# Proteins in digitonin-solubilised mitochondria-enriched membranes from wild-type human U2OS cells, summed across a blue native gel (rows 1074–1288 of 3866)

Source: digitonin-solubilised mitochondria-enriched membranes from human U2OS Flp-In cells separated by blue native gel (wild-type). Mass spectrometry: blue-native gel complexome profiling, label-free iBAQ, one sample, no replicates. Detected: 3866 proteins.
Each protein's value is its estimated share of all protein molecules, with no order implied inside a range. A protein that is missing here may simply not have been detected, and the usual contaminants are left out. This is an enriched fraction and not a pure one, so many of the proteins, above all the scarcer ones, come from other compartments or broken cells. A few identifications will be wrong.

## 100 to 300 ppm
• ABHD11 (sn-1-specific diacylglycerol lipase ABHD11)  usual location: mitochondrion
• ACOX1 (Peroxisomal acyl-coenzyme A oxidase 1)  usual location: peroxisome
• ADH5 (Alcohol dehydrogenase class-3)  usual location: cytoplasm
• ALDH3A2 (Aldehyde dehydrogenase family 3 member A2)  usual location: microsome membrane and endoplasmic reticulum
• ALDH5A1 (Succinate-semialdehyde dehydrogenase, mitochondrial)  usual location: mitochondrion
• ANXA7 (Annexin A7)
• APEH (Acylamino-acid-releasing enzyme)  usual location: cytoplasm
• ARFGAP1 (ADP-ribosylation factor GTPase-activating protein 1)  usual location: cytoplasm and Golgi
• ARL1 (ADP-ribosylation factor-like protein 1)  usual location: Golgi and membrane
• ARL2 (ADP-ribosylation factor-like protein 2)  usual location: mitochondrion and cytoplasm
• ATP6AP1 (V-type proton ATPase subunit S1)  usual location: endoplasmic reticulum and cytoplasmic vesicle
• BTF3 (Transcription factor BTF3)  usual location: cytoplasm and nucleus
• CACYBP (Calcyclin-binding protein)  usual location: nucleus and cytoplasm
• CLPB (Mitochondrial disaggregase)  usual location: mitochondrion
• CLTA (Clathrin light chain A)  usual location: cytoplasmic vesicle membrane and membrane
• CNP (2',3'-cyclic-nucleotide 3'-phosphodiesterase)  usual location: membrane and melanosome
• CNPY2 (Protein canopy homolog 2)  usual location: endoplasmic reticulum
• COQ6 (Ubiquinone biosynthesis monooxygenase COQ6, mitochondrial)  usual location: mitochondrion and Golgi
• CSPG4 (Chondroitin sulfate proteoglycan 4)  usual location: cell membrane and apical cell membrane
• CTNNA1 (Catenin alpha-1)  usual location: cytoplasm and cytoskeleton
• CYB5R1 (NADH-cytochrome b5 reductase 1)  usual location: membrane
• CYP51A1 (Lanosterol 14-alpha demethylase)  usual location: endoplasmic reticulum and microsome membrane
• DDB1 (DNA damage-binding protein 1)  usual location: cytoplasm and nucleus
• DGAT1 (Diacylglycerol O-acyltransferase 1)  usual location: endoplasmic reticulum
• DNAJA3 (DnaJ homolog subfamily A member 3, mitochondrial)  usual location: mitochondrion and cytoplasm
• DNAJC5 (DnaJ homolog subfamily C member 5)  usual location: cytoplasm and cytosol
• DNM1L (Dynamin-1-like protein)  usual location: cytoplasm and cytosol
• DSTN (Destrin)
• EEF1E1 (Eukaryotic translation elongation factor 1 epsilon-1)  usual location: cytoplasm and cytosol
• EIF3G (Eukaryotic translation initiation factor 3 subunit G)  usual location: cytoplasm and nucleus
• EIF3M (Eukaryotic translation initiation factor 3 subunit M)  usual location: cytoplasm
• FKBP1A/FKBP1C (Peptidyl-prolyl cis-trans isomerase FKBP1A)  usual location: cytoplasm and cytosol
• FKBP8 (Peptidyl-prolyl cis-trans isomerase FKBP8)  usual location: mitochondrion
• GPC1 (Glypican-1)  usual location: cell membrane and endosome
• HARS2 (Histidine--tRNA ligase, mitochondrial)  usual location: mitochondrion
• HAX1 (HCLS1-associated protein X-1)  usual location: mitochondrion and endoplasmic reticulum
• HNRNPAB (Heterogeneous nuclear ribonucleoprotein A/B)  usual location: nucleus and cytoplasm
• ISCU (Iron-sulfur cluster assembly enzyme ISCU)  usual location: mitochondrion and cytoplasm
• LASP1 (LIM and SH3 domain protein 1)  usual location: cytoplasm and cell cortex
• LRPAP1 (Alpha-2-macroglobulin receptor-associated protein)  usual location: rough endoplasmic reticulum lumen and endoplasmic reticulum
• MAGOHB/MAGOH (Protein mago nashi homolog 2)  usual location: nucleus
• MAIP1 (m-AAA protease-interacting protein 1, mitochondrial)  usual location: mitochondrion
• MANF (Mesencephalic astrocyte-derived neurotrophic factor)  usual location: secreted and endoplasmic reticulum
• MCM2 (DNA replication licensing factor MCM2)  usual location: nucleus and chromosome
• MCM3 (DNA replication licensing factor MCM3)  usual location: nucleus and chromosome
• MCM6 (DNA replication licensing factor MCM6)  usual location: nucleus and chromosome
• MFN2 (Mitofusin-2)  usual location: mitochondrion
• MGST2 (Microsomal glutathione S-transferase 2)  usual location: endoplasmic reticulum and microsome membrane
• MPST (3-mercaptopyruvate sulfurtransferase)  usual location: cytoplasm and mitochondrion
• MRPL30 (Large ribosomal subunit protein uL30m)  usual location: mitochondrion
• MT-CO1 (Cytochrome c oxidase subunit 1)  usual location: mitochondrion
• MYO1C (Unconventional myosin-Ic)  usual location: cytoplasm and nucleus
• NAPG (Gamma-soluble NSF attachment protein)  usual location: membrane and Golgi
• NEDD8 (Ubiquitin-like protein NEDD8)  usual location: nucleus
• NPEPPS (Puromycin-sensitive aminopeptidase)  usual location: cytoplasm and cytosol
• NT5DC2 (5'-nucleotidase domain-containing protein 2)  usual location: cytoplasm
• PANX1 (Pannexin-1)  usual location: cell membrane and endoplasmic reticulum
• PDCD5 (Programmed cell death protein 5)
• PDHX (Pyruvate dehydrogenase protein X component, mitochondrial)  usual location: mitochondrion
• PDXK (Pyridoxal kinase)  usual location: cytoplasm and cytosol
• PSMD1 (26S proteasome non-ATPase regulatory subunit 1)
• RAB23 (Ras-related protein Rab-23)  usual location: cell membrane and cytoplasm
• RAB8A (Ras-related protein Rab-8A)  usual location: cell membrane and Golgi
• RANGAP1 (Ran GTPase-activating protein 1)  usual location: cytoplasm and nucleus
• RBM8A (RNA-binding protein 8A)  usual location: nucleus and cytoplasm
• REEP5 (Receptor expression-enhancing protein 5)  usual location: endoplasmic reticulum and sarcoplasmic reticulum membrane
• RNH1 (Ribonuclease inhibitor)  usual location: cytoplasm and nucleus
• SEC24C (Protein transport protein Sec24C)  usual location: cytoplasmic vesicle and copii-coated vesicle membrane
• SELENOF (Selenoprotein F)  usual location: endoplasmic reticulum
• SLC30A7 (Zinc transporter 7)  usual location: Golgi and cytoplasmic vesicle
• SLPI (Antileukoproteinase)  usual location: secreted
• SNRPF (Small nuclear ribonucleoprotein F)  usual location: cytoplasm and cytosol
• SPTLC2 (Serine palmitoyltransferase 2)  usual location: endoplasmic reticulum
• TMEM70 (Transmembrane protein 70, mitochondrial)  usual location: mitochondrion
• TXN (Thioredoxin)  usual location: nucleus and cytoplasm
• VMA21 (Vacuolar ATPase assembly integral membrane protein VMA21)  usual location: endoplasmic reticulum and cytoplasmic vesicle
• VTI1B (Vesicle transport through interaction with t-SNAREs homolog 1B)  usual location: early endosome membrane and late endosome membrane
• XPO1 (Exportin-1)  usual location: cytoplasm and nucleus

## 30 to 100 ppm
• AARS1 (Alanine--tRNA ligase, cytoplasmic)  usual location: cytoplasm and nucleus
• ABCB10 (ATP-binding cassette sub-family B member 10, mitochondrial)  usual location: mitochondrion
• ACP1 (Low molecular weight phosphotyrosine protein phosphatase)  usual location: cytoplasm
• AKR1A1 (Aldo-keto reductase family 1 member A1)  usual location: cytoplasm and cytosol
• ANXA3 (Annexin A3)
• AP2B1 (AP-2 complex subunit beta)  usual location: cell membrane and membrane
• APH1A (Gamma-secretase subunit APH-1A)  usual location: endoplasmic reticulum and Golgi
• APOL2 (Apolipoprotein L2)  usual location: cytoplasm
• ARMC10 (Armadillo repeat-containing protein 10)  usual location: endoplasmic reticulum and mitochondrion
• ATP2B1 (Plasma membrane calcium-transporting ATPase 1)  usual location: cell membrane and basolateral cell membrane
• ATP6V1E1 (V-type proton ATPase subunit E 1)  usual location: apical cell membrane and cytoplasmic vesicle
• ATPAF1 (ATP synthase mitochondrial F1 complex assembly factor 1)  usual location: mitochondrion
• ATPAF2 (ATP synthase mitochondrial F1 complex assembly factor 2)  usual location: mitochondrion
• BCAM (Basal cell adhesion molecule)  usual location: cell membrane
• CADM1 (Cell adhesion molecule 1)  usual location: cell membrane and synapse
• CCAR2 (Cell cycle and apoptosis regulator protein 2)  usual location: nucleus and cytoplasm
• CD109 (CD109 antigen)  usual location: cell membrane
• CD63 (CD63 antigen)  usual location: cell membrane and lysosome
• CKMT1A (Creatine kinase U-type, mitochondrial)  usual location: mitochondrion
• CLPTM1 (Putative lipid scramblase CLPTM1)  usual location: membrane
• CMPK1 (UMP-CMP kinase)  usual location: nucleus and cytoplasm
• CNDP2 (Cytosolic non-specific dipeptidase)  usual location: cytoplasm
• COPS2 (COP9 signalosome complex subunit 2)  usual location: cytoplasm and nucleus
• COPS4 (COP9 signalosome complex subunit 4)  usual location: cytoplasm and nucleus
• COPS6 (COP9 signalosome complex subunit 6)  usual location: nucleus and cytoplasm
• COPS7A (COP9 signalosome complex subunit 7a)  usual location: cytoplasm and nucleus
• COPS7B (COP9 signalosome complex subunit 7b)  usual location: cytoplasm and nucleus
• COPS8 (COP9 signalosome complex subunit 8)  usual location: cytoplasm and nucleus
• COQ5 (2-methoxy-6-polyprenyl-1,4-benzoquinol methylase, mitochondrial)  usual location: mitochondrion
• COQ8B (Atypical kinase COQ8B, mitochondrial)  usual location: mitochondrion and cytoplasm
• CORO1C (Coronin-1C)  usual location: cell membrane and cell projection
• CTPS1 (CTP synthase 1)  usual location: cytoplasm and cytosol
• DCTN1 (Dynactin subunit 1)  usual location: cytoplasm and cytoskeleton
• DCXR (L-xylulose reductase)  usual location: membrane
• DYNC1I2 (Cytoplasmic dynein 1 intermediate chain 2)  usual location: cytoplasm and cytoskeleton
• EIF1AX/EIF1AY (Eukaryotic translation initiation factor 1A, X-chromosomal)  usual location: cytoplasm
• EIF2S2 (Eukaryotic translation initiation factor 2 subunit 2)  usual location: cytoplasm and cytosol
• EMC1 (ER membrane protein complex subunit 1)  usual location: endoplasmic reticulum
• EMC3 (ER membrane protein complex subunit 3)  usual location: endoplasmic reticulum
• EMC6 (ER membrane protein complex subunit 6)  usual location: endoplasmic reticulum
• EMC7 (Endoplasmic reticulum membrane protein complex subunit 7)  usual location: endoplasmic reticulum
• EPHA2 (Ephrin type-A receptor 2)  usual location: cell membrane and cell projection
• ERG28 (Ergosterol biosynthetic protein 28 homolog)  usual location: endoplasmic reticulum
• ERGIC1 (Endoplasmic reticulum-Golgi intermediate compartment protein 1)  usual location: endoplasmic reticulum and Golgi
• FASTKD2 (FAST kinase domain-containing protein 2, mitochondrial)  usual location: mitochondrion
• FDFT1 (Squalene synthase)  usual location: endoplasmic reticulum
• FKBP9 (Peptidyl-prolyl cis-trans isomerase FKBP9)  usual location: endoplasmic reticulum
• GCDH (Glutaryl-CoA dehydrogenase, mitochondrial)  usual location: mitochondrion
• GGH (Gamma-glutamyl hydrolase)  usual location: secreted and extracellular space
• GLO1 (Lactoylglutathione lyase)
• GMPS (GMP synthase [glutamine-hydrolyzing])  usual location: cytoplasm and cytosol
• GNAI1 (Guanine nucleotide-binding protein G(i) subunit alpha-1)  usual location: nucleus and cytoplasm
• GNS (N-acetylglucosamine-6-sulfatase)  usual location: lysosome
• GOLT1B (Vesicle transport protein GOT1B)  usual location: Golgi
• GPS1 (COP9 signalosome complex subunit 1)  usual location: cytoplasm and nucleus
• GSTO1 (Glutathione S-transferase omega-1)  usual location: cytoplasm and cytosol
• H1-0 (Histone H1.0)  usual location: nucleus and chromosome
• H1-1 (Histone H1.1)  usual location: nucleus and chromosome
• HAT1 (Histone acetyltransferase type B catalytic subunit)  usual location: nucleus and mitochondrion
• HNRNPC (Heterogeneous nuclear ribonucleoproteins C1/C2)  usual location: nucleus
• HNRNPH3 (Heterogeneous nuclear ribonucleoprotein H3)  usual location: nucleus
• HNRNPM (Heterogeneous nuclear ribonucleoprotein M)  usual location: nucleus and nucleolus
• HSP90AB2P (Putative heat shock protein HSP 90-beta 2)  usual location: cytoplasm
• ITGA2 (Integrin alpha-2)  usual location: membrane
• ITGA6 (Integrin alpha-6)  usual location: cell membrane
• JUP (Junction plakoglobin)  usual location: cell junction and adherens junction
• LACTB (Serine beta-lactamase-like protein LACTB, mitochondrial)  usual location: mitochondrion
• LARS1 (Leucine--tRNA ligase, cytoplasmic)  usual location: cytoplasm
• LIN7C (Protein lin-7 homolog C)  usual location: cell membrane and basolateral cell membrane
• MAGEB2 (Melanoma-associated antigen B2)
• MAT2A (S-adenosylmethionine synthase isoform type-2)
• MCUR1 (Mitochondrial calcium uniporter regulator 1)  usual location: mitochondrion
• MECR (Enoyl-[acyl-carrier-protein] reductase, mitochondrial)  usual location: mitochondrion and cytoplasm
• MIPEP (Mitochondrial intermediate peptidase)  usual location: mitochondrion
• MRPL57 (Large ribosomal subunit protein mL63)  usual location: mitochondrion
• MT-ND4 (NADH-ubiquinone oxidoreductase chain 4)  usual location: mitochondrion
• NCSTN (Nicastrin)  usual location: membrane and cytoplasmic vesicle membrane
• NDUFAF1 (Complex I intermediate-associated protein 30, mitochondrial)  usual location: mitochondrion
• NDUFAF3 (NADH dehydrogenase [ubiquinone] 1 alpha subcomplex assembly factor 3)  usual location: nucleus and mitochondrion
• NLN (Neurolysin, mitochondrial)  usual location: mitochondrion and cytoplasm
• NPC2 (NPC intracellular cholesterol transporter 2)  usual location: secreted and endoplasmic reticulum
• NPM3 (Nucleoplasmin-3)  usual location: nucleus and nucleolus
• NUDT1 (Oxidized purine nucleoside triphosphate hydrolase)  usual location: cytoplasm and cytosol
• OXSM (3-oxoacyl-[acyl-carrier-protein] synthase, mitochondrial)  usual location: mitochondrion
• PCCA (Propionyl-CoA carboxylase alpha chain, mitochondrial)  usual location: mitochondrion
• PDP1 ([Pyruvate dehydrogenase [acetyl-transferring]]-phosphatase 1, mitochondrial)  usual location: mitochondrion
• PITRM1 (Presequence protease, mitochondrial)  usual location: mitochondrion
• PLOD1 (Procollagen-lysine,2-oxoglutarate 5-dioxygenase 1)  usual location: rough endoplasmic reticulum membrane
• PODXL (Podocalyxin)  usual location: apical cell membrane and cell projection
• PON2 (Serum paraoxonase/arylesterase 2)  usual location: membrane
• PPIE (Peptidyl-prolyl cis-trans isomerase E)  usual location: nucleus
• PRAF2 (PRA1 family protein 2)  usual location: endosome membrane
• PSMD12 (26S proteasome non-ATPase regulatory subunit 12)
• PSMD8 (26S proteasome non-ATPase regulatory subunit 8)
• PSME1 (Proteasome activator complex subunit 1)
• PTGFRN (Prostaglandin F2 receptor negative regulator)  usual location: endoplasmic reticulum and Golgi
• PTP4A2 (Protein tyrosine phosphatase type IVA 2)  usual location: cell membrane and early endosome
• PTRHD1 (Putative peptidyl-tRNA hydrolase PTRHD1)
• QDPR (Dihydropteridine reductase)
• RAB35 (Ras-related protein Rab-35)  usual location: cell membrane and membrane
• RAB3B (Ras-related protein Rab-3B)  usual location: cell membrane and Golgi
• RAB5B (Ras-related protein Rab-5B)  usual location: cell membrane and early endosome membrane
• RAD23B (UV excision repair protein RAD23 homolog B)  usual location: nucleus and cytoplasm
• RBBP7 (Histone-binding protein RBBP7)  usual location: nucleus
• RBM14 (RNA-binding protein 14)  usual location: nucleus and nucleolus
• RCN2 (Reticulocalbin-2)  usual location: endoplasmic reticulum
• RPL22L1 (Ribosomal protein eL22-like)
• RRBP1 (Ribosome-binding protein 1)  usual location: endoplasmic reticulum
• S100A13 (Protein S100-A13)  usual location: cytoplasm and secreted
• SCRN1 (Secernin-1)  usual location: cytoplasm
• SDC1 (Syndecan-1)  usual location: membrane and secreted
• SEC23A (Protein transport protein Sec23A)  usual location: cytoplasmic vesicle and copii-coated vesicle membrane
• SEPTIN10 (Septin-10)  usual location: cytoplasm and cytoskeleton
• SEPTIN9 (Septin-9)  usual location: cytoplasm and cytoskeleton
• SERBP1 (SERPINE1 mRNA-binding protein 1)  usual location: cytoplasm and nucleus
• SFPQ (Splicing factor, proline- and glutamine-rich)  usual location: nucleus and cytoplasm
• SLC25A32 (Solute carrier family 25 member 32)  usual location: mitochondrion
• SLC30A1 (Proton-coupled zinc antiporter SLC30A1)  usual location: cell membrane and basolateral cell membrane
• SMIM12 (Small integral membrane protein 12)  usual location: membrane
• SOAT1 (Sterol O-acyltransferase 1)  usual location: endoplasmic reticulum
• SPARC (SPARC)  usual location: secreted and extracellular space
• SYNCRIP (Heterogeneous nuclear ribonucleoprotein Q)  usual location: cytoplasm and microsome
• SYNGR2 (Synaptogyrin-2)  usual location: cytoplasmic vesicle membrane and cytoplasmic vesicle
• TALDO1 (Transaldolase)  usual location: nucleus and cytoplasm
• TIMM13 (Mitochondrial import inner membrane translocase subunit Tim13)  usual location: mitochondrion
• TMEM97 (Sigma intracellular receptor 2)  usual location: rough endoplasmic reticulum membrane and nucleus
• TNPO1 (Transportin-1)  usual location: cytoplasm and nucleus
• TRIM4 (E3 ubiquitin-protein ligase TRIM4)  usual location: cytoplasm
• TRMT61B (tRNA (adenine(58)-N(1))-methyltransferase, mitochondrial)  usual location: mitochondrion
• TUBB3 (Tubulin beta-3 chain)  usual location: cytoplasm and cytoskeleton
• TXNDC17 (Thioredoxin domain-containing protein 17)  usual location: cytoplasm
• UBE2K (Ubiquitin-conjugating enzyme E2 K)  usual location: cytoplasm
• VARS1 (Valine--tRNA ligase)
• VKORC1L1 (Vitamin K epoxide reductase complex subunit 1-like protein 1)  usual location: endoplasmic reticulum
• VPS26A (Vacuolar protein sorting-associated protein 26A)  usual location: cytoplasm and endosome membrane
• YBX3 (Y-box-binding protein 3)  usual location: cytoplasm and nucleus
• YME1L1 (ATP-dependent zinc metalloprotease YME1L1)  usual location: mitochondrion